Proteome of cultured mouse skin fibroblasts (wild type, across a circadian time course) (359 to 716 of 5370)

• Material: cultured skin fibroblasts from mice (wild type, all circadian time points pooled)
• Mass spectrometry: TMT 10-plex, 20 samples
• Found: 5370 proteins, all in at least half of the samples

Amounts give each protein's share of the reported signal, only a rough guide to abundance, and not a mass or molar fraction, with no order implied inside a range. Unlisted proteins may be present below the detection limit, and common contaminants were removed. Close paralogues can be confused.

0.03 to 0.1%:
• Aacs, Acetoacetyl-CoA synthetase
• Abce1, ATP-binding cassette sub-family E member 1
• Acadl, Long-chain specific acyl-CoA dehydrogenase, mitochondrial
• Acadvl, Very long-chain specific acyl-CoA dehydrogenase, mitochondrial
• Actr2, Actin-related protein 2
• Add1, Alpha-adducin
• Adh5, Alcohol dehydrogenase class-3
• Adss2, Adenylosuccinate synthetase isozyme 2
• Ahsa1, Activator of 90 kDa heat shock protein ATPase homolog 1
• Aimp1, Aminoacyl tRNA synthase complex-interacting multifunctional protein 1
• Ak3, GTP:AMP phosphotransferase AK3, mitochondrial
• Akr1a1, Aldo-keto reductase family 1 member A1
• Akr1b8, Aldose reductase-related protein 2
• Aldh18a1, Delta-1-pyrroline-5-carboxylate synthase
• Aldh7a1, Alpha-aminoadipic semialdehyde dehydrogenase
• Anxa7, Annexin A7
• Ap2m1, AP-2 complex subunit mu
• Ap3b1, AP-3 complex subunit beta-1
• Api5, Apoptosis inhibitor 5
• Arf5, ADP-ribosylation factor 5
• Arpc1b, Actin-related protein 2/3 complex subunit 1B
• Arpc2, Actin-related protein 2/3 complex subunit 2
• Asah1, Acid ceramidase
• Asns, Asparagine synthetase [glutamine-hydrolyzing]
• Asph, Aspartyl/asparaginyl beta-hydroxylase
• Atl3, Atlastin-3
• Atp5po, ATP synthase peripheral stalk subunit OSCP, mitochondrial
• Atp6v1a, V-type proton ATPase catalytic subunit A
• Atxn10, Ataxin-10
• Bag3, BAG family molecular chaperone regulator 3
• Bcap31, B-cell receptor-associated protein 31
• Blmh, Bleomycin hydrolase
• Bzw1, eIF5-mimic protein 2
• C3, Complement C3
• Cad, Multifunctional protein CAD
• Camk2d, Calcium/calmodulin-dependent protein kinase type II subunit delta
• Cars1, Cysteine--tRNA ligase, cytoplasmic
• Cav1, Caveolin-1
• Cavin2, Caveolae-associated protein 2
• Cbr1, Carbonyl reductase [NADPH] 1
• Cdc37, Hsp90 co-chaperone Cdc37
• Cdc42, Cell division control protein 42 homolog
• Cep170, Centrosomal protein of 170 kDa
• Clic4, Chloride intracellular channel protein 4
• Cltb, Clathrin light chain B
• Cndp2, Cytosolic non-specific dipeptidase
• Cnn2, Calponin-2
• Cnn3, Calponin-3
• Cnpy2, Protein canopy homolog 2
• Col5a2, Collagen alpha-2(V) chain
• Coro1b, Coronin-1B
• Coro1c, Coronin-1C
• Cpne1, Copine-1
• Cpq, Carboxypeptidase Q
• Cse1l, Exportin-2
• Ctnnb1, Catenin beta-1
• Ctnnd1, Catenin delta-1
• Ctsa, Lysosomal protective protein
• Ctsz, Cathepsin Z
• Cyb5r3, NADH-cytochrome b5 reductase 3
• Cycs, Cytochrome c, somatic
• Cyfip1, Cytoplasmic FMR1-interacting protein 1
• Dbn1, Drebrin
• Dbnl, Drebrin-like protein
• Dctn1, Dynactin subunit 1
• Dctn2, Dynactin subunit 2
• Ddah2, Putative hydrolase DDAH2
• Ddost, Dolichyl-diphosphooligosaccharide--protein glycosyltransferase 48 kDa subunit
• Ddx17, Probable ATP-dependent RNA helicase DDX17
• Ddx46, Probable ATP-dependent RNA helicase DDX46
• Dek, Protein DEK
• Dhx15, ATP-dependent RNA helicase DHX15
• Dld, Dihydrolipoyl dehydrogenase, mitochondrial
• Dnm1l, Dynamin-1-like protein
• Dnm2, Dynamin-2
• Dpp3, Dipeptidyl peptidase 3
• Dync1li1, Cytoplasmic dynein 1 light intermediate chain 1
• Efemp1, EGF-containing fibulin-like extracellular matrix protein 1
• Eftud2, 116 kDa U5 small nuclear ribonucleoprotein component
• Egfr, Epidermal growth factor receptor
• Ehd1, EH domain-containing protein 1
• Ehd2, EH domain-containing protein 2
• Eif2s1, Eukaryotic translation initiation factor 2 subunit 1
• Eif2s3x, Eukaryotic translation initiation factor 2 subunit 3, X-linked
• Eif3b, Eukaryotic translation initiation factor 3 subunit B
• Eif3c, Eukaryotic translation initiation factor 3 subunit C
• Eif3j1/Eif3j2, Eukaryotic translation initiation factor 3 subunit J-A
• Eif3l, Eukaryotic translation initiation factor 3 subunit L
• Eif4h, Eukaryotic translation initiation factor 4H
• Eif5, Eukaryotic translation initiation factor 5
• Eif5b, Eukaryotic translation initiation factor 5B
• Elob, Elongin-B
• Emilin1, EMILIN-1
• Epb41l3, Band 4.1-like protein 3
• Erp29, Endoplasmic reticulum resident protein 29
• Erp44, Endoplasmic reticulum resident protein 44
• Esd, S-formylglutathione hydrolase
• Esyt1, Extended synaptotagmin-1
• Esyt2, Extended synaptotagmin-2
• Etf1, Eukaryotic peptide chain release factor subunit 1
• Etfb, Electron transfer flavoprotein subunit beta
• FAM120A, Constitutive coactivator of PPAR-gamma-like protein 1
• Farsb, Phenylalanine--tRNA ligase beta subunit
• Fdps, Farnesyl pyrophosphate synthase
• Fermt2, Fermitin family homolog 2
• Fh, Fumarate hydratase, mitochondrial
• Fhl2, Four and a half LIM domains protein 2
• Fkbp4, Peptidyl-prolyl cis-trans isomerase FKBP4
• Fkbp7, Peptidyl-prolyl cis-trans isomerase FKBP7
• Fmr1, Fragile X messenger ribonucleoprotein 1
• Fstl1, Follistatin-related protein 1
• Fubp1, Far upstream element-binding protein 1
• Fus, RNA-binding protein FUS
• Gcn1, Stalled ribosome sensor GCN1
• Glo1, Lactoylglutathione lyase
• Glod4, Glyoxalase domain-containing protein 4
• Glrx3, Glutaredoxin-3
• Gmds, GDP-mannose 4,6 dehydratase
• Gmps, GMP synthase [glutamine-hydrolyzing]
• Gnai2, Guanine nucleotide-binding protein G(i) subunit alpha-2
• Gnb2, Guanine nucleotide-binding protein G(I)/G(S)/G(T) subunit beta-2
• Gns, N-acetylglucosamine-6-sulfatase
• Golgb1, Protein Golgb1
• Gorasp2, Golgi reassembly-stacking protein 2
• Grn, Progranulin
• Gspt1, Eukaryotic peptide chain release factor GTP-binding subunit ERF3A
• H3-3a/H3-5, Histone H3.3
• Hadhb, Trifunctional enzyme subunit beta, mitochondrial
• Hars1, Histidine--tRNA ligase, cytoplasmic
• Hcfc1, Host cell factor 1
• Hdgf, Hepatoma-derived growth factor
• Hexa, Beta-hexosaminidase subunit alpha
• Hmga1, High mobility group protein HMG-I/HMG-Y
• Hmga2, High mobility group protein HMGI-C
• Hmgn1, Non-histone chromosomal protein HMG-14
• Hmgn2, Non-histone chromosomal protein HMG-17
• Hnrnpf, Heterogeneous nuclear ribonucleoprotein F
• Hnrnph1, Heterogeneous nuclear ribonucleoprotein H
• Hnrnpul2, Heterogeneous nuclear ribonucleoprotein U-like protein 2
• Hprt1, Hypoxanthine-guanine phosphoribosyltransferase
• Hspa1b, Heat shock 70 kDa protein 1B
• Iars1, Isoleucine--tRNA ligase, cytoplasmic
• Ide, Insulin-degrading enzyme
• Idh2, Isocitrate dehydrogenase [NADP], mitochondrial
• Ifi205a, Interferon-activable protein 205-A
• Ifit1, Antiviral innate immune response effector IFIT1
• Igf2bp3, Insulin-like growth factor 2 mRNA-binding protein 3
• Ilf3, Interleukin enhancer-binding factor 3
• Itga5, Integrin alpha-5
• Itgav, Integrin alpha-V
• Kank2, KN motif and ankyrin repeat domain-containing protein 2
• Kars1, Lysine--tRNA ligase
• Khdrbs1, KH domain-containing, RNA-binding, signal transduction-associated protein 1
• Klc1, Kinesin light chain 1
• Lamp2, Lysosome-associated membrane glycoprotein 2
• Lars1, Leucine--tRNA ligase, cytoplasmic
• Lrpap1, Alpha-2-macroglobulin receptor-associated protein
• Lrpprc, Leucine-rich PPR motif-containing protein, mitochondrial
• Lrrc59, Leucine-rich repeat-containing protein 59
• Luc7l2, Putative RNA-binding protein Luc7-like 2
• Lzic, Protein LZIC
• Man2b1, Lysosomal alpha-mannosidase
• Manf, Mesencephalic astrocyte-derived neurotrophic factor
• Map1a, Microtubule-associated protein 1A
• Mapk1, Mitogen-activated protein kinase 1
• Marcks, Myristoylated alanine-rich C-kinase substrate
• Mars1, Methionine--tRNA ligase, cytoplasmic
• Mat2a, S-adenosylmethionine synthase isoform type-2
• Matr3, Matrin-3
• Mia3, Transport and Golgi organization protein 1 homolog
• Mlec, Malectin
• Mthfd1l, Monofunctional C1-tetrahydrofolate synthase, mitochondrial
• Mvp, Major vault protein
• Nap1l1, Nucleosome assembly protein 1-like 1
• Ncam1, Neural cell adhesion molecule 1
• Ndufs1, NADH-ubiquinone oxidoreductase 75 kDa subunit, mitochondrial
• Niban1, Protein Niban 1
• Niban2, Protein Niban 2
• Nid1, Nidogen-1
• Nid2, Nidogen-2
• Nolc1, Nucleolar and coiled-body phosphoprotein 1
• Nomo1, BOS complex subunit NOMO1
• Nsun2, RNA cytosine C(5)-methyltransferase NSUN2
• Nucks1, Nuclear ubiquitous casein and cyclin-dependent kinase substrate 1
• Nudc, Nuclear migration protein nudC
• Nup98, Nuclear pore complex protein Nup98-Nup96
• Oat, Ornithine aminotransferase, mitochondrial
• Ogdh, 2-oxoglutarate dehydrogenase complex component E1
• Ola1, Obg-like ATPase 1
• Oxct1, Succinyl-CoA:3-ketoacid coenzyme A transferase 1, mitochondrial
• P4ha2, Prolyl 4-hydroxylase subunit alpha-2
• Pacsin2, Protein kinase C and casein kinase substrate in neurons protein 2
• Paics, Bifunctional phosphoribosylaminoimidazole carboxylase/phosphoribosylaminoimidazole succinocarboxamide synthetase
• Palld, Palladin
• Park7, Parkinson disease protein 7 homolog
• Parp1, Poly [ADP-ribose] polymerase 1
• Parp3, Protein mono-ADP-ribosyltransferase PARP3
• Pcna, Proliferating cell nuclear antigen
• Pdap1, 28 kDa heat- and acid-stable phosphoprotein
• Pdlim5, PDZ and LIM domain protein 5
• Pebp1, Phosphatidylethanolamine-binding protein 1
• Pfkl, ATP-dependent 6-phosphofructokinase, liver type
• Pgm1, Phosphoglucomutase-1
• Phb1, Prohibitin 1
• Plin3, Perilipin-3
• Plod1, Procollagen-lysine,2-oxoglutarate 5-dioxygenase 1
• Pnp, Purine nucleoside phosphorylase
• Ppa1, Inorganic pyrophosphatase
• Ppid, Peptidyl-prolyl cis-trans isomerase D
• Ppp1ca, Serine/threonine-protein phosphatase PP1-alpha catalytic subunit
• Ppp1r12a, Protein phosphatase 1 regulatory subunit 12A
• Prdx2, Peroxiredoxin-2
• Prdx5, Peroxiredoxin-5, mitochondrial
• Prdx6, Peroxiredoxin-6
• Prmt1, Protein arginine N-methyltransferase 1
• Prpf40a, Pre-mRNA-processing factor 40 homolog A
• Prrc1, Protein PRRC1
• Prrc2c, Protein PRRC2C
• Psip1, PC4 and SFRS1-interacting protein
• Psma1, Proteasome subunit alpha type-1
• Psma3, Proteasome subunit alpha type-3
• Psma4, Proteasome subunit alpha type-4
• Psma7, Proteasome subunit alpha type-7
• Psmc1, 26S proteasome regulatory subunit 4
• Psmc4, 26S proteasome regulatory subunit 6B
• Psmc5, 26S proteasome regulatory subunit 8
• Psmd11, 26S proteasome non-ATPase regulatory subunit 11
• Psmd12, 26S proteasome non-ATPase regulatory subunit 12
• Psmd13, 26S proteasome non-ATPase regulatory subunit 13
• Psmd3, 26S proteasome non-ATPase regulatory subunit 3
• Psmd6, 26S proteasome non-ATPase regulatory subunit 6
• Psme2, Proteasome activator complex subunit 2
• Ptbp1, Polypyrimidine tract-binding protein 1
• Ptges3, Prostaglandin E synthase 3
• Ptgis, Prostacyclin synthase
• Ptgs1, Prostaglandin G/H synthase 1
• Ptk7, Inactive tyrosine-protein kinase 7
• Ptma, Prothymosin alpha
• Ptms, Parathymosin
• Puf60, Poly(U)-binding-splicing factor PUF60
• Rab7a, Ras-related protein Rab-7a
• Rad23b, UV excision repair protein RAD23 homolog B
• Raly, RNA-binding protein Raly
• Ran, GTP-binding nuclear protein Ran
• Ranbp1, Ran-specific GTPase-activating protein
• Rap1b, Ras-related protein Rap-1b
• Rbbp7, Histone-binding protein RBBP7
• Rbm14, RNA-binding protein 14
• Rbm3, RNA-binding protein 3
• Rbmx, RNA-binding motif protein, X chromosome
• Rcn2, Reticulocalbin-2
• Rhoa, Transforming protein RhoA
• Rigi, Antiviral innate immune response receptor RIG-I
• Rock2, Rho-associated protein kinase 2
• Rpl10/Rpl10l, Large ribosomal subunit protein uL16
• Rpl11, Large ribosomal subunit protein uL5
• Rpl12, Large ribosomal subunit protein uL11
• Rpl18a, Large ribosomal subunit protein eL20
• Rpl23, Large ribosomal subunit protein uL14
• Rpl3, Large ribosomal subunit protein uL3
• Rpl31, Large ribosomal subunit protein eL31
• Rpl35a, Large ribosomal subunit protein eL33
• Rpl5, Large ribosomal subunit protein uL18
• Rpl9, Large ribosomal subunit protein uL6
• Rplp2, Large ribosomal subunit protein P2
• Rpn2, Dolichyl-diphosphooligosaccharide--protein glycosyltransferase subunit 2
• Rps10, Small ribosomal subunit protein eS10
• Rps11, Small ribosomal subunit protein uS17
• Rps13, Small ribosomal subunit protein uS15
• Rps15a, Small ribosomal subunit protein uS8
• Rps17, Small ribosomal subunit protein eS17
• Rps18, Small ribosomal subunit protein uS13
• Rps21, Small ribosomal subunit protein eS21
• Rps23, Small ribosomal subunit protein uS12
• Rps25, Small ribosomal subunit protein eS25
• Rps29, Small ribosomal subunit protein uS14
• Rpsa, Small ribosomal subunit protein uS2
• Rtcb, RNA-splicing ligase RtcB homolog
• Rtn4, Reticulon-4
• Ruvbl1, RuvB-like 1
• Ruvbl2, RuvB-like 2
• Samhd1, Deoxynucleoside triphosphate triphosphohydrolase SAMHD1
• Scpep1, Retinoid-inducible serine carboxypeptidase
• Sdha, Succinate dehydrogenase [ubiquinone] flavoprotein subunit, mitochondrial
• Sec22b, Vesicle-trafficking protein SEC22b
• Sec23a, Protein transport protein Sec23A
• Sec23ip, SEC23-interacting protein
• Sec24c, Protein Sec24c
• Sec24d, Protein Sec24d
• Septin11, Septin-11
• Septin2, Septin-2
• Septin9, Septin-9
• Serpinb9, Protein Serpinb9
• Sf3a1, Splicing factor 3A subunit 1
• Sf3b1, Splicing factor 3B subunit 1
• Sf3b3, Splicing factor 3B subunit 3
• Sgta, Small glutamine-rich tetratricopeptide repeat-containing protein alpha
• Sh3bgrl, Adapter Sh3bgrl
• Sh3gl1, Endophilin-A2
• Sh3kbp1, SH3 domain-containing kinase-binding protein 1
• Shmt2, Serine hydroxymethyltransferase, mitochondrial
• Skp1, S-phase kinase-associated protein 1
• Slc25a5, ADP/ATP translocase 2
• Slc3a2, Amino acid transporter heavy chain SLC3A2
• Slit3, Slit homolog 3 protein
• Slk, STE20-like serine/threonine-protein kinase
• Smc1a, Structural maintenance of chromosomes protein 1A
• Smc3, Structural maintenance of chromosomes protein 3
• Snrnp70, U1 small nuclear ribonucleoprotein 70 kDa
• Snu13, NHP2-like protein 1
• Snx2, Sorting nexin-2
• Snx5, Sorting nexin-5
• Sparc, SPARC
• Srp72, Signal recognition particle subunit SRP72
• Srrm2, Serine/arginine repetitive matrix protein 2
• Srsf6, Serine/arginine-rich splicing factor 6
• Ssrp1, FACT complex subunit SSRP1
• Stat3, Signal transducer and activator of transcription 3
• Stmn1, Stathmin
• Strap, Serine-threonine kinase receptor-associated protein
• Stt3a, Dolichyl-diphosphooligosaccharide--protein glycosyltransferase subunit STT3A
• Sucla2, Succinate--CoA ligase [ADP-forming] subunit beta, mitochondrial
• Suclg2, Succinate--CoA ligase [GDP-forming] subunit beta, mitochondrial
• Svil, Supervillin
• Tardbp, TAR DNA-binding protein 43
• Tgm2, Protein-glutamine gamma-glutamyltransferase 2
• Thop1, Thimet oligopeptidase
• Tmod3, Tropomodulin-3
• Tnpo1, Transportin-1
• Tpd52l2, Tumor protein D54
• Tpp2, Tripeptidyl-peptidase 2
• Tra2b, Transformer-2 protein homolog beta
• Tubb5, Tubulin beta-5 chain
• Tubb6, Tubulin beta-6 chain
• Tufm, Elongation factor Tu, mitochondrial
• Twf1, Twinfilin-1
• Txnl1, Thioredoxin-like protein 1
• Txnrd1, Thioredoxin reductase 1, cytoplasmic
• Uap1l1, UDP-N-acetylhexosamine pyrophosphorylase-like protein 1
• Uba2, SUMO-activating enzyme subunit 2
• Ube2l3, Ubiquitin-conjugating enzyme E2 L3
• Ube2n, Ubiquitin-conjugating enzyme E2 N
• Ubr2, E3 ubiquitin-protein ligase UBR2
• Ubr4, E3 ubiquitin-protein ligase UBR4
• Ugdh, UDP-glucose 6-dehydrogenase
• Upf1, Regulator of nonsense transcripts 1
• Uso1, General vesicular transport factor p115
• Usp5, Ubiquitin carboxyl-terminal hydrolase 5
• Usp9x, Ubiquitin carboxyl-terminal hydrolase 9X
• Vapa, Vesicle-associated membrane protein-associated protein A
• Vcam1, Vascular cell adhesion protein 1
• Vcan, Versican core protein
• Vdac3, Non-selective voltage-gated ion channel VDAC3
• Wnk1, Serine/threonine-protein kinase WNK1
• Xpnpep1, Xaa-Pro aminopeptidase 1
• Xpo1, Exportin-1
• Ywhab, 14-3-3 protein beta/alpha
• Zyx, Zyxin